# Pyrococcus furiosus PF0548 (hydrogenase expression/formation protein)

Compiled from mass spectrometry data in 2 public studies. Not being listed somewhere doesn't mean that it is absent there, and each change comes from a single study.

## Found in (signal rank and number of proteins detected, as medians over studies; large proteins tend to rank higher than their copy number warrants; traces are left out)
- cultured cells	no. 500 of 720 (1 study)

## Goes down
- Pyrococcus furiosus DSM 3638 cells | severe heat shock (1 h) vs control | 1.7x (n=2)
- Pyrococcus furiosus DSM 3638 cells | severe heat shock (3 h) vs control | 1.6x (n=2)